# Acetyl-CoA acetyltransferase mitochondrial (Acat1) in Mesocricetus auratus

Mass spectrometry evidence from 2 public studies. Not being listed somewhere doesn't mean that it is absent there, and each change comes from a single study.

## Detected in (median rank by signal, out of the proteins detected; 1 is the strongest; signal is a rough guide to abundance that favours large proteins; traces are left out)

  inferior colliculus: #380 of 5000 (1 study)
  BHK-21 cells: #480 of 7000 (1 study)

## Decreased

  4 °C cold exposure vs 37 °C — hamster BHK-21 fibroblast cells — 1.6× (n=4)